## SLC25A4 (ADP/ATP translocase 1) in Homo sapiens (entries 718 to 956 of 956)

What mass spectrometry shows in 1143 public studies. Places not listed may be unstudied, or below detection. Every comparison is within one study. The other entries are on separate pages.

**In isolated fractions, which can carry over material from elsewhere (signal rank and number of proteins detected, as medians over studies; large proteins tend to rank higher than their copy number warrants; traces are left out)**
NGP cells, plasma membrane: no. 1200 of 5500 (1 study)
U2OS cells, mitochondria-enriched membranes: no. 1000 of 3900 (1 study)
SU-DHL-5 cells, chromatin: no. 980 of 3400 (1 study)
SHEP21N cells, membranes: no. 960 of 3200 (1 study)
IMR-90 cells, insoluble fraction: no. 1500 of 7300 (1 study)
engineered vascular tissue, ECM-enriched extract (guanidine): no. 1600 of 7800 (1 study)
BLaER1 cells, chromatin: no. 1300 of 4800 (1 study)
iPSC-derived cardiac fibroblast matrix, decellularized extracellular matrix: no. 1500 of 5700 (1 study)
engineered vascular tissue, soluble extract: no. 1900 of 8100 (1 study)

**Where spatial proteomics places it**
mitochondrion: U2OS cells, NCI-H1568 cells, NCI-H1975 cells, NCI-H2009 cells, MRC-5 cells, fibroblasts, HEK293 cells, iNeurons, iPSC-CMs, CFBE41o- cells, A549 cells

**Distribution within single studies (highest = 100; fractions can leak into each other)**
HCC1419 cells 100, CAL-51 cells 84, SUM149PT cells 82, BT-20 cells 57, down to MDA-MB-157 cells 39
HCC2157 cells 100, SUM185PE cells 61, MDA-MB-231 cells 48, MDA-MB-453 cells 48, down to HCC1937 cells 39
cortical neurons 100, induced pluripotent stem cells 5, neural progenitor cells 5
hepatocytes 100, hepatic stellate cells 31, Kupffer cells 14, liver sinusoidal endothelial cells 3
EBV B lymphoblastoid cells cell surface 100, RS4;11 cells cell surface 37, BV-173 cells cell surface 12, KOPN-8 cells cell surface 10
epidermis 100, stratum corneum 81, subcutis 68, dermis 36
SD-1 cells 100, Kasumi-1 cells 45, HEL92.1.7 cells 30, SKM-1 cells 28, down to THP-1 cells 5
SK-MEL-1 cells 100, SH-4 cells 54, SK-MEL-3 cells 34, RPMI-7951 cells 26, down to G-361 cells 14
TANOUE cells 100, COG-LL-356h cells 89, COG-LL-355h cells 69, CCRF-SB cells 68, down to COG-LL-394h cells 4
TT cells 100, KYSE-270 cells 48, COR-L24 cells 37, SU.86.86 cells 34
embryonic stem cells 100, 2102Ep cells 48, foreskin fibroblasts 20
Caco-2 cells membranes 100, PNT2 cells membranes 54, SK-BR-3 cells membranes 37
SK-N-AS cells 100, HEK293T cells 99, Jurkat cells 69, CAL-33 cells 25
PLC/PRF/5 cells 100, HepG2 cells 92, HuH-6 cells 72, HLF cells 61, down to Hep3B cells 34
SK-MEL-2 cells 100, NCI-H1975 cells 74, SK-MEL-147 cells 67, MCF7 cells 58, down to NCI-H2030 cells 10
Panc 10.05 cells 100, SW1990 cells 26, HPAC cells 24, PANC-1 cells 23, down to AsPC-1 cells 5
PLC/PRF/5 cells 100, HepG2 cells 92, Huh-6 cells 72, HLF cells 61, down to PH5CH-LTm cells 28
SH-SY5Y cells 100, NBL-S cells 78, NLF cells 33
astrocytes 100, GIN31 cells 54, GIN8 cells 42, GIN28 cells 34
astrocytes membranes 100, GIN31 cells membranes 61, GIN8 cells membranes 49, GIN28 cells membranes 40
KURAMOCHI cells 100, A2780 cells 92, CaOV3 cells 81, OVSAHO cells 74, down to ES-2 cells 26
K562 cells 100, NOMO-1 cells 85, MOLM-16 cells 35
fractions of MDA-MB-231 cells: motile vesicles 100, blebbisomes 57, large extracellular vesicles 49, small extracellular vesicles 1

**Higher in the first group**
CR-1-31-B (10 nM, 36 h) vs DMSO — human A375 melanoma cells — 1.6-fold (n=4)
CR-1-31-B (10 nM, 36 h) vs DMSO — BRAF-inhibitor-resistant human A375R melanoma cells selected with PLX4032 — 1.5-fold (n=4)
osteogenic induction for 14 days vs growth medium (day 0), mock control cells — human ASC/TERT1 adipose-derived mesenchymal stem cells carrying an empty vector — 1.9-fold (n=3)
osteogenic induction for 14 days vs growth medium (day 0), control shRNA cells — human ASC/TERT1 adipose-derived mesenchymal stem cells carrying a control shRNA vector — 2.3-fold (n=3)
adipogenic differentiation (14 days) vs undifferentiated — human bone marrow-derived mesenchymal stromal cells expanded in culture — 1.5-fold (n=5)
day 70 vs day 0 of differentiation — human cerebral organoids derived from stem cells — 1.5-fold (n=4)
day 120 vs day 0 of differentiation — human cerebral organoids derived from stem cells — 1.8-fold (n=4)
neurons vs neural progenitor cells — cortical neurons differentiated from human induced pluripotent stem cells vs neural progenitor cells differentiated from human induced pluripotent stem cells — 12-fold (n=6)
cortical organoids (IDMA medium) vs undifferentiated iPSCs — 10-week cortical organoids differentiated from human induced pluripotent stem cells vs human induced pluripotent stem cells (UCLiOO017-A-1 line) — 16-fold (n=3)
cortical organoids (BrainPhys medium) vs undifferentiated iPSCs — 10-week cortical organoids differentiated from human induced pluripotent stem cells vs human induced pluripotent stem cells (UCLiOO017-A-1 line) — 41-fold (n=3)
p62 knockdown vs control shRNA — cultured human cancer cells carrying mutant p53 R273H — 1.6-fold (n=2)
p53 and p62 double knockdown vs control shRNA — cultured human cancer cells carrying mutant p53 R273H — 1.6-fold (n=2)
30 days of differentiation vs undifferentiated stem cells — human neocortex-derived neuroepithelial stem cell cultures — 3.6-fold (n=3)
60 days of differentiation vs undifferentiated stem cells — human neocortex-derived neuroepithelial stem cell cultures — 4.8-fold (n=3)
90 days of differentiation vs undifferentiated stem cells — human neocortex-derived neuroepithelial stem cell cultures — 4.9-fold (n=3)
120 days of differentiation vs undifferentiated stem cells — human neocortex-derived neuroepithelial stem cell cultures — 6.2-fold (n=2)
rosiglitazone vs solvent control — adipocytes differentiated in culture from stromal vascular fraction cells of human subcutaneous adipose tissue — 3.8-fold (n=7)
5 µM FRB44 vs untreated — patient-derived GNS166 glioma stem cells cultured as adherent neural stem cell cultures — 1.7-fold (n=4)
5 µM FRB56 vs untreated — patient-derived GNS166 glioma stem cells cultured as adherent neural stem cell cultures — 1.6-fold (n=4)
gefitinib-resistant HCC827/GR vs parental HCC827 — human HCC827 lung adenocarcinoma cells — 2-fold (n=3)
hypoxia (1% O2, 1 week) vs normoxia (21% O2) — human HEK293 wild-type cells — 2-fold (n=3)
MG132 vs DMSO in cysteine-free medium — human HEK293T cells — 1.9-fold (n=4)
follistatin vs untreated — human embryonic stem cell-derived skeletal muscle myotubes (GENEA016 line) differentiated in culture — 2.5-fold (n=3)
HCMV infection (72 h) vs mock, in wild-type cells — human HFF-1 foreskin fibroblasts — 2.4-fold (n=4)
HCMV infection (72 h) vs mock, in ZAP knockout cells — human HFF-1 foreskin fibroblasts — 2.5-fold (n=4)
venetoclax-azacitidine resistant subline vs parental — human HL-60 acute myeloid leukemia cells — 2.4-fold (n=4)
narciclasine (24 h) vs DMSO — human HMC3 microglial cells — 1.6-fold (n=3)
Torin2 (24 h) vs DMSO — human HMC3 microglial cells — 1.5-fold (n=3)
PHD2 and GSTP1 double knockout vs control — human HT29 colorectal cancer cells — 1.9-fold (n=3)
ionizing radiation-induced senescence vs proliferating cells — human hTERT RPE-1 retinal pigment epithelial cells — 2.1-fold (n=4)
PHLDA1 silencing vs control shRNA — human IMR-32 neuroblastoma cells stably transduced with shRNA lentivirus — 1.6-fold (n=5)
replicative senescent vs proliferative, both ATP-supplemented — NP-40-insoluble fraction of human IMR90 lung fibroblasts — 1.8-fold (n=4)
induced hepatocytes vs iPSCs, both control — induced hepatocytes differentiated from human iPSCs in culture vs human induced pluripotent stem cells — 1.6-fold (n=5)
Ngn2-induced neurons (18 days) vs hiPSCs — human hiPSC-derived Ngn2-induced neurons vs human hiPSCs — 2.6-fold (n=2)
9 days of differentiation vs undifferentiated iPSCs — human iPSC-derived NGN2-induced glial-free excitatory neurons (igNeurons) differentiated from iPSCs — 3-fold (n=3)
day 15 vs day 9 of differentiation — human iPSC-derived NGN2-induced glial-free excitatory neurons (igNeurons) differentiated from iPSCs — 1.6-fold (n=3)
day 40 neurons vs undifferentiated iPSCs — human iPSC-derived NGN2-induced glial-free excitatory neurons (igNeurons) differentiated from iPSCs — 14-fold (n=3)
day 7 of neuronal induction vs undifferentiated iPSCs — human iPSC-derived cells carrying doxycycline-inducible NGN2, cultured feeder-free — 2.8-fold (n=3)
day 14 of neuronal induction vs undifferentiated iPSCs — human iPSC-derived cells carrying doxycycline-inducible NGN2, cultured feeder-free — 3.5-fold (n=3)
iPSC 201B7 vs parental dermal fibroblasts — human induced pluripotent stem cells 201B7 vs human dermal fibroblasts HDF1388 in culture — 1.9-fold (n=3)
day 60 vs day 5 of maturation, wild type — human iPSC-derived cardiomyocytes — 9.5-fold (n=3)
day 60 vs day 5 of maturation, cTnC D65A mutant — human iPSC-derived cardiomyocytes — 9.5-fold (n=3)
day 5 vs day 0 of doxycycline-induced NGN3 differentiation — human NGN3-inducible iPSC-derived neurons (NGN3m line) differentiated in culture — 3.2-fold (n=3)
day 5 vs day 3 of doxycycline-induced NGN3 differentiation — human NGN3-inducible iPSC-derived neurons (NGN3m line) differentiated in culture — 2.4-fold (n=3)
day 7 of differentiation vs day 0 iPSCs — human Ff-I01 iPSCs differentiated into hepatocyte-like cells in 2D culture — 1.4-fold (n=3)
day 9 of differentiation vs day 0 iPSCs — human Ff-I01 iPSCs differentiated into hepatocyte-like cells in 2D culture — 1.4-fold (n=3)
day 11 of differentiation vs day 0 iPSCs — human Ff-I01 iPSCs differentiated into hepatocyte-like cells in 2D culture — 1.4-fold (n=3)
day 13 of differentiation vs day 0 iPSCs — human Ff-I01 iPSCs differentiated into hepatocyte-like cells in 2D culture — 1.7-fold (n=3); this study has 2 more such comparisons
apical-out suspension culture vs Matrigel culture, both in differentiation medium for 6 days — human jejunal enteroids derived from adult stem cells — 1.5-fold (n=4)
PMA vs untreated, in SNORD127-inactivated cells — human K562 cells with SNORD127 gene inactivated — 1.5-fold (n=3)
PMA vs untreated, in SNORD91A-inactivated cells — human K562 cells with SNORD91A gene inactivated — 1.7-fold (n=4)
chromophobe renal cell carcinoma tumour vs adjacent healthy kidney tissue — adjacent non-tumour kidney tissue from patients with chromophobe renal cell carcinoma — 1.6-fold (n=10)
differentiation day 2 (48 h) vs proliferating myoblasts (day -1) — immortalized human KM155C25 skeletal muscle satellite cells — 1.7-fold (n=3)
differentiation day 3 (72 h) vs proliferating myoblasts (day -1) — immortalized human KM155C25 skeletal muscle satellite cells — 2-fold (n=3)
differentiation day 4 (96 h) vs proliferating myoblasts (day -1) — immortalized human KM155C25 skeletal muscle satellite cells — 2.3-fold (n=3)
severe alcohol-related hepatitis vs healthy liver — RIPA-insoluble protein fraction of human liver tissue — 2.3-fold (n=11)
compound T (48 h) vs DMSO — human LNCaP cells — 1.6-fold (n=3)
day 15 of differentiation vs day 0, wild type — human LUHMES cells differentiated towards neurons in culture — 2.2-fold (n=3)
CL1-5 cell line vs CL1-0 cell line — membrane proteins from human lung adenocarcinoma cell lines — 1.5-fold (n=3)
tamoxifen-resistant (TAMR) vs parental, both serum-starved and unstimulated — human MCF7 breast cancer cells — 1.8-fold (n=3)
tamoxifen-resistant (TAMR) cells with 4-hydroxytamoxifen vs parental cells in normal medium — human MCF7 breast cancer cells — 1.7-fold (n=3)
palbociclib (7 days) vs DMSO, serum-free medium for the last 24 h — human MDA-MB-231 breast cancer cells — 1.4-fold (n=3)
PMA (96 h) vs untreated — human MO3.13 oligodendroglial cell line — 1.9-fold (n=3)
day 10 vs day 1 of differentiation, without IGF1 — primary human myotubes differentiated in culture from skeletal muscle myoblasts in serum-free medium — 1.7-fold (n=4)
day 10 vs day 1 of differentiation, with IGF1 — primary human myotubes differentiated in culture from skeletal muscle myoblasts in serum-free medium — 3.2-fold (n=4)
PRLX-93936 (500 nM, 10 h) vs DMSO — human PANC-1 pancreatic cancer cells — 1.6-fold (n=3)
RMC-7977 (168 h) vs DMSO — human PANC-1 pancreatic cancer cells — 1.5-fold (n=3)
day 59 duct-like organoids vs day 13 pancreatic progenitors — pancreatic cells differentiated in vitro from human embryonic stem cell line HUES8 — 1.7-fold (n=3)
500 nM brequinar (7 days) vs DMSO — human PaTu-8902 pancreatic cancer cells — 1.8-fold (n=3)
5 uM brequinar (7 days) vs DMSO — human PaTu-8902 pancreatic cancer cells — 2.3-fold (n=3)
5 uM brequinar (24 h) vs DMSO — human PaTu-8988T pancreatic cancer cells — 1.4-fold (n=3)
cisplatin-induced drug-resistant cells vs parental — single human PC3 prostate cancer cells — 2-fold (n=72)
PDIA1 knockdown vs scrambled control — human prostate cancer cells — 2.1-fold (n=5)
day 8 vs day 0 of neuronal induction, 2D culture — human ReNcell neural stem cells differentiated into neurons — 1.9-fold (n=2)
day 18 vs day 0 of neuronal induction, 2D culture — human ReNcell neural stem cells differentiated into neurons — 2.3-fold (n=2)
day 8 vs day 0 of neuronal induction, 3D culture — human ReNcell neural stem cells differentiated into neurons — 1.7-fold (n=2)
day 18 vs day 0 of neuronal induction, 3D culture — human ReNcell neural stem cells differentiated into neurons — 2.3-fold (n=2)
palbociclib 6 days vs 2 days — human RPE1 cells arrested in G1 with palbociclib — 1.4-fold (n=3)
10 µM TBBPA vs DMSO (8 days) — in vitro differentiated human SGBS adipocytes — 1.7-fold (n=4)
differentiated vs undifferentiated, wild type — human SH-SY5Y neuroblastoma cells — 2.1-fold (n=3)
FT671 vs DMSO, undifferentiated — human SH-SY5Y neuroblastoma cells — 1.8-fold (n=3)
retinoic acid in 10% FBS for 6 days vs undifferentiated — human SH-SY5Y neuroblastoma cells — 3.5-fold (n=3)
retinoic acid then retinoic acid plus TPA in 10% FBS for 6 days vs undifferentiated — human SH-SY5Y neuroblastoma cells — 2.9-fold (n=3)
retinoic acid in 3% FBS for 6 days vs undifferentiated — human SH-SY5Y neuroblastoma cells — 2.4-fold (n=3)
retinoic acid then retinoic acid plus TPA in 3% FBS for 6 days vs undifferentiated — human SH-SY5Y neuroblastoma cells — 1.9-fold (n=3)
differentiation for 10 days vs undifferentiated, wild type — human SH-SY5Y neuroblastoma cells — 1.6-fold (n=3)
long-term endurance training vs untrained, in men — vastus lateralis skeletal muscle of adult men — 1.3-fold (n=9)
long-term endurance training vs untrained, in women — vastus lateralis skeletal muscle of adult women — 1.5-fold (n=8)
FB23-2 (8 µM, 24 h) vs DMSO — patient-derived SU-DIPGXIII diffuse midline glioma cells — 2.3-fold (n=3)
SW620 vs SW480 cells — human SW620 colorectal adenocarcinoma cells vs human SW480 colorectal adenocarcinoma cells — 1.4-fold (n=3)
day 60 vs day 40 — intact dorsal forebrain-enriched telencephalic organoids grown from human H9 embryonic stem cells — 1.5-fold (n=3)
day 90 vs day 60 — intact dorsal forebrain-enriched telencephalic organoids grown from human H9 embryonic stem cells — 1.5-fold (n=3)
Semliki Forest virus infection vs mock — human THP-1 cells — 1.7-fold (n=4)
MVA infection (12 h) vs mock-infected (12 h) — PMA-differentiated human THP-1 macrophages — 1.4-fold (n=2)
MVA infection with cytosine arabinoside (12 h) vs mock-infected (12 h) — PMA-differentiated human THP-1 macrophages — 1.4-fold (n=2)
PMA-differentiated M0 macrophages vs undifferentiated THP-1 monocytes — PMA-differentiated human THP-1 macrophages vs human THP-1 cells — 1.9-fold (n=3)
TA shRNA knockdown vs wild type (10 days) — human WaGa Merkel cell carcinoma cells — 1.6-fold (n=3)

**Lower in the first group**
dBET6-resistant vs parental — human A1847 ovarian cancer cells — 3.7-fold (n=4)
thalidomide-degrader-resistant vs parental — human A1847 ovarian cancer cells — 3.8-fold (n=4)
6 h after induction vs uninduced, both DMSO vehicle — chromatin fraction of human BLaER1 cells — quantified only in 0 h DMSO (n=3)
hESC-macrophage engraftment vs no macrophages, day 3 — engineered cardiac microtissues from human embryonic stem cell-derived cardiomyocytes and fibroblasts — 1.8-fold (n=7)
development group (neonates and infants) vs children and adults — brain microvessels isolated from post-mortem human cortex — 2-fold (n=10)
colorectal cancer tumor vs adjacent normal tissue — colon tissue from colorectal cancer patients — 1.6-fold (n=45)
colorectal cancer vs adenoma — colorectal carcinoma tissue vs colorectal adenoma tissue — 1.7-fold (n=30)
embryoid bodies vs iPSCs — embryoid bodies differentiated from human hi12 iPSCs vs human hi12 induced pluripotent stem cells — 1.4-fold (n=3)
Barrett's esophagus vs normal esophagus — esophageal biopsies from humans — 39-fold (n=5)
neoplastic parenchyma vs histologically healthy acinar parenchyma — microdissected parenchymal regions of pancreas from pancreatic ductal adenocarcinoma patients — 1.9-fold (n=9)
MRPS27 knockout vs wild type — human HEK293 cells — 2-fold (n=4)
MRPS31 knockout vs wild type — human HEK293 cells — 2.1-fold (n=4)
HA-tagged Orf9b expression vs mock, in wild-type cells — human HEK293 cells grown on galactose medium — 1.5-fold (n=4)
HNF4A DNA-binding domain deletion vs wild type, at day 16 — immature hepatocytes (day 16 of differentiation) derived from human embryonic stem cells — 1.5-fold (n=4)
PSTK knockout vs wild type — human HT-1080 cells — 2.8-fold (n=5)
PSTK knockout vs wild type, both treated with BSO — human HT-1080 cells — 2.9-fold (n=5)
25 µM mitragynine (24 h) vs DMSO vehicle — human HT-29 colorectal adenocarcinoma cells — 2.4-fold (n=5)
50 µM mitragynine (24 h) vs DMSO vehicle — human HT-29 colorectal adenocarcinoma cells — 1.9-fold (n=5)
lesional psoriasis skin vs healthy control skin — laser-microdissected inner epidermis (excluding stratum corneum) of human skin biopsies — 1.8-fold (n=8)
chronic BRAF-inhibitor resistant vs parental, both DMSO-treated — human K029A melanoma cells — 1.4-fold (n=3)
MYLIP knockdown vs non-targeting control — lysosomes isolated by Lyso-IP from human K562 CRISPRi cells (total lysosomal extract) — 1.4-fold (n=3)
diabetic kidney disease vs non-diseased kidney — formalin-fixed paraffin-embedded kidney explant tissue from humans — 1.6-fold (n=5)
day 34 vs day 22 of differentiation — kidney organoids differentiated from human induced pluripotent stem cells — 1.8-fold (n=3)
hepatocellular carcinoma tumor vs adjacent non-tumor tissue — liver tissue from patients with hepatocellular carcinoma — 2.2-fold (n=124)
long-term estrogen-deprived (LTED) vs parental, both serum-starved and unstimulated — human MCF7 breast cancer cells — 2.7-fold (n=3)
long-term estrogen-deprived (LTED) cells in their own estrogen-free medium vs parental cells in normal medium — human MCF7 breast cancer cells — 2.7-fold (n=3)
formalin-fixed paraffin-embedded vs fresh frozen preservation — WHO grade I meningioma tumour tissue from patients — 1.9-fold (n=8)
doxycycline-induced EWSR1-FLI1 knockdown vs untreated — human MHH-ES-1 Ewing sarcoma cells with doxycycline-inducible EWSR1-FLI1 shRNA — 1.7-fold (n=3)
pancreatoblastoma vs normal — formalin-fixed paraffin-embedded pancreas tissue from people — 2-fold (n=9)
pancreatic ductal adenocarcinoma vs normal — formalin-fixed paraffin-embedded pancreas tissue from people — 2-fold (n=9)
PC3 prostate cancer cells vs benign RWPE-1 cells, both in MEM — human PC3 prostate cancer cells vs human RWPE-1 benign prostate epithelial cells — 2.9-fold (n=3)
48 h after enzymatic dissociation vs undissociated monolayer — human induced pluripotent stem cell-derived retinal pigment epithelium monolayers — 1.7-fold (n=3)
500 nM decitabine vs untreated — human SKOV3-IP1 ovarian cancer cells — 2.9-fold (n=3)
periprosthetic joint infection vs non-infectious arthroplasty failure — sonicate fluid from arthroplasty components removed at revision surgery from people — 1.9-fold (n=24)
4 days vs 0 min of differentiation — human pluripotent stem cells differentiating into cerebral organoids — 1.3-fold (n=4)
32 °C vs 37 °C in CPSF6 knockdown cells — human U-2 OS osteosarcoma cells — 1.7-fold (n=4)
TBXT-inhibiting DARPin D4 vs control DARPin E3_5, both with non-targeting sgRNA — human UM-Chor1 chordoma cells expressing Cas9 — 1.5-fold (n=3)
fibroid vs myometrium — uterine fibroid tissue from women undergoing surgery vs uterine myometrium tissue from women undergoing surgery for uterine fibroids — 1.5-fold (n=39)
reconditioning with whole blood vs decellularized — tissue-engineered human veins — 1.4-fold (n=15)

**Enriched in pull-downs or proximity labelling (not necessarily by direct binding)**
RP11-433J24.5 microprotein pull-down vs FLAG control — anti-FLAG pull-downs from human cells expressing FLAG-tagged constructs — 2.3-fold (n=3)
PHB2-BirA*-Flag pull-down vs BirA*-Flag alone — streptavidin pull-downs from human cultured cells expressing BirA*-Flag fusions — 3.7-fold (n=3)
NDUFA9 pull-down vs mitochondrial-targeted control, empty vector, DMSO — streptavidin pull-downs of mitochondrial fractions from human cultured cells expressing TurboID (BF) fusions — 5.1-fold (n=3)
ATP5A pull-down vs mitochondrial-targeted control, empty vector, DMSO — streptavidin pull-downs of mitochondrial fractions from human cultured cells expressing TurboID (BF) fusions — 3.3-fold (n=3)
tcDNA TSB-C1 pull-down vs beads alone — streptavidin bead pull-downs from lysates of differentiated human KM571 muscle cells — 5-fold (n=3)
wild-type envelope pull-down vs control pull-down — anti-FLAG pull-downs from human HaCaT keratinocytes expressing FLAG-tagged dengue virus envelope protein — 5-fold (n=3)
E273T envelope pull-down vs control pull-down — anti-FLAG pull-downs from human HaCaT keratinocytes expressing FLAG-tagged dengue virus envelope protein — 7.8-fold (n=3)
TOM20-miniTurbo BioID vs CPT1A-miniTurbo BioID control — streptavidin pull-downs of biotinylated proteins from human HCT116 cells expressing endogenous miniTurbo fusions — 3.5-fold (n=2)
anti-p62 immunoprecipitation vs IgG control, trisomy 13 cells with DMSO — immunoprecipitates from human HCT116 colon carcinoma cells — quantified only in 13/3 p62 DMSO (n=4)
One-STrEP-LGP2 pull-down vs One-STrEP-Cherry pull-down — Strep-tag pull-downs from human HEK293 cells — 2.6-fold (n=3)
GFP-METTL9 pull-down vs GFP alone — GFP-Trap pull-downs from human HEK-293 T-REx Flp-In cells — 3.2-fold (n=3)
SH-SZT2 pull-down (starved) vs SH-GFP pull-down — anti-Strep pull-downs from human HEK293 Flp-In T-REx cells inducibly expressing SH-tagged bait — quantified only in SZT2 starved (n=6)
TurboID-UPF3B wild type vs TurboID control — proximity-labelled proteins in human Flp-In T-REx 293 UPF3B knockout cells — quantified only in UPF3B wild type (n=3)
wild-type GCase pull-down vs empty vector control — anti-FLAG pull-downs from human Flp-In T-REx HEK293 cells inducibly expressing V5-FLAG-tagged GCase or empty vector — 6.4-fold (n=2)
E326K GCase pull-down vs empty vector control — anti-FLAG pull-downs from human Flp-In T-REx HEK293 cells inducibly expressing V5-FLAG-tagged GCase or empty vector — 6.1-fold (n=2)
L444P GCase pull-down vs empty vector control — anti-FLAG pull-downs from human Flp-In T-REx HEK293 cells inducibly expressing V5-FLAG-tagged GCase or empty vector — 5.4-fold (n=2)
COX4-FLAG pull-down vs untagged control — anti-FLAG pull-downs from human HEK293 cells — 2.4-fold (n=3)
GFP-MGF360-21R pull-down vs GFP alone — anti-GFP pull-downs from human HEK293 cells infected with ASFV — 3.1-fold (n=3)
alkyne probe ABP816 pull-down vs DMSO — streptavidin pull-downs of probe-labelled HEK293 cell lysate — quantified only in Probe ABP816 (n=3)
full-length MAGOH pull-down vs anti-FLAG control — anti-FLAG pull-downs from human HEK-293 cells — quantified only in MAGOH full length (n=3)
MAGOH-Δ37 pull-down vs anti-FLAG control — anti-FLAG pull-downs from human HEK-293 cells — quantified only in MAGOH-Δ37 (n=3)
BirA*-LSD1 pull-down vs BirA*-NLS — streptavidin pull-downs from human HEK293T cells transiently expressing BirA* fusion proteins — quantified only in LSD1 bait (n=3)
FLAG-GABARAPL1 pull-down vs control — anti-FLAG pull-downs from human HEK293T cells — quantified only in GABARAPL1 WT (n=2)
FAM134C homodimer pull-down vs Venus fragments alone — anti-GFP pull-downs from human HEK293T cells transiently expressing split-Venus fragments — 2-fold (n=3)
FAM134B BiCAP pull-down vs control vector pull-down, both with Torin 1 — anti-GFP BiCAP pull-downs from human HEK293T cells co-expressing V1 and V2 constructs — 2.7-fold (n=3)
Flag-p62 pull-down vs empty vector pull-down — anti-Flag pull-downs from human HEK293T cells — 11-fold (n=3)
AFG3L2-His pull-down vs cells without His-tagged bait — anti-His pull-downs from human HEK293T Flp-In T-REx cells after DSP cross-linking and digitonin lysis — 15-fold (n=4)
AFG3L2 E408Q-His pull-down vs cells without His-tagged bait — anti-His pull-downs from human HEK293T Flp-In T-REx cells after DSP cross-linking and digitonin lysis — 8.6-fold (n=4)
E273T envelope pull-down vs control pull-down — anti-FLAG pull-downs from human Huh7 cells expressing FLAG-tagged dengue virus envelope protein — 8.6-fold (n=3)
HA-PEAK3 pull-down vs empty vector pull-down, no EGF — anti-HA pull-downs from human MCF-10A cells — 2.6-fold (n=3)
673A-Ald probe pull-down vs DMSO no-probe control — streptavidin pull-downs from human cells with doxycycline-induced NRAS Q61R expression after 14 days of senescence induction — 4.2-fold (n=4)
HA-FLAG-CCNF pull-down vs HA-FLAG-TBC1D7 pull-down — anti-HA pull-downs from human SH-SY5Y cells stably expressing HA-FLAG-tagged proteins — quantified only in CCNF bait (n=3)
OP-1 probe (10 µM) vs null probe (20 µM) — biotin-azide Neutravidin pull-downs of photo-crosslinked probe-labelled proteins from human SJSA-1 cells — quantified only in OP-1 probe (n=4)
SLAP-Flag pull-down vs control pull-down — anti-Flag pull-downs from human SW620 colorectal cancer cells — 4.2-fold (n=3)
NS4B BioID vs negative control — BioID proximity-labelled proteins from human T-REx HEK293 cells — 6.8-fold (n=4)
YFP-PML pull-down vs wild-type control pull-down, both untreated — anti-GFP nanobody pull-downs from nuclear extracts of human U2OS cells — 2.7-fold (n=4)
YFP-PML pull-down vs wild-type control pull-down, both treated with 1 uM arsenic for 2 h — anti-GFP nanobody pull-downs from nuclear extracts of human U2OS cells — 3.3-fold (n=4)

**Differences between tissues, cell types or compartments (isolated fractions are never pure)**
embryonal carcinoma cells vs foreskin fibroblasts — Homo sapiens — 2.2-fold higher (n=3)
late vs early endosomes, infected without amphotericin B — Homo sapiens A549 cells — 2.6-fold higher (n=3)
blood outgrowth endothelial cells vs umbilical vein endothelial cells, both untreated — Homo sapiens — 3.2-fold higher (n=3)
density fraction 4 (endo-lysosomal-enriched EVs) vs fraction 1 (plasma membrane-enriched EVs) — extracellular vesicles isolated by density gradient from postmortem brain tissue of individuals with Alzheimer's disease — 2.3-fold higher (n=8)
density fraction 7 (mitochondria-enriched EVs) vs fraction 4 (endo-lysosomal-enriched EVs) — extracellular vesicles isolated by density gradient from postmortem brain tissue of individuals with Alzheimer's disease — 5.3-fold higher (n=8)
density fraction 8 vs fraction 1 — extracellular vesicles isolated by density gradient from postmortem brain tissue of individuals with Alzheimer's disease — 43-fold higher (n=5)
membrane/organelle fraction vs cytosol, resting cells — Homo sapiens CD4+ T cells — 3.8-fold higher (n=3)
cortical plate vs ventricular zone — microdissected layers of human developing neocortex — 3.9-fold higher (n=4, technical repeats)
embryonic stem cells vs foreskin fibroblasts — Homo sapiens — 4.5-fold higher (n=3)
fibroblasts vs embryonic stem cells — Homo sapiens — 2.7-fold lower (n=3)
fibroblasts vs iPSCs — Homo sapiens — 1.8-fold lower (n=3)
foreskin fibroblasts vs H9 embryonic stem cells — Homo sapiens — 1.4-fold lower (n=3)
HCT116 vs HCT15 cells, both with BSA vehicle — Homo sapiens — 1.9-fold lower (n=6)
microsomes vs cell lysate — human HEK293T cells expressing cleavable epitope-tagged SEC61b — 3.5-fold lower (n=3)
hepatic stellate cells vs hepatocytes — Homo sapiens — 3.1-fold lower (n=3)
HepG2 cells vs PH5CH hepatocytes — Homo sapiens — 2-fold higher (n=3)
neurites vs somata, wild-type ZNF804A — Homo sapiens iPSC-derived cortical neurons — 1.8-fold lower (n=5)
KURAMOCHI vs NIHOVCAR3 cells — Homo sapiens — 1.7-fold higher (n=6)
liver sinusoidal endothelial cells vs hepatocytes — Homo sapiens — 34-fold lower (n=3)
MoVes vs small EVs — extracellular vesicles from human MDA-MB-231 breast cancer cells — 210-fold higher (n=3)
hSYN1::dTomato+ neurons vs SOX2::EGFP+ progenitors at day 40 — Homo sapiens — 2.6-fold higher (n=3)
hSYN1::dTomato+ neurons vs SOX2::EGFP+ progenitors at day 60 — Homo sapiens — 2.3-fold higher (n=3)
hSYN1::dTomato+ neurons vs SOX2::EGFP+ progenitors at day 90 — Homo sapiens — 1.9-fold higher (n=3)
hSYN1::dTomato+ neurons vs SOX2::EGFP+ progenitors at day 120 — Homo sapiens — 2.1-fold higher (n=3)
islets vs exocrine tissue, non-pregnant — Homo sapiens — 2.1-fold higher (n=6)
RS4;11 B-ALL cells vs EBV B lymphoblastoid cells — Homo sapiens cell surface — 2.5-fold lower (n=3)
SCC-25 cells vs HSC-6 cells — Homo sapiens — 2.2-fold higher (n=3)
skull vs vertebra — Homo sapiens — 1.8-fold higher (n=15)
white matter vs cortex in control brain — laser-microdissected formalin-fixed post-mortem human brain tissue — 2.8-fold lower (n=3)

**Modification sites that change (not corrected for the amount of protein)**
K23 acetylation (P12235): HDAC3 knockout with catalytically inactive HDAC3 vs wild type — human HAP1 cells — 1.6-fold higher (n=3)
S7 phosphorylation (P12235): advanced heart failure vs non-failing control — left ventricle myocardium of adult humans — 2.2-fold lower (n=8)
Y191 phosphorylation (P12235): pancreatic tumor vs non-tumor tissue — human pancreatic tissue — 4-fold lower (n=15)
Y195 phosphotyrosine (P12235): CRP-XL (10 µg/ml, 5 min) vs resting — washed blood platelets from healthy adult volunteers — 1.5-fold lower (n=5)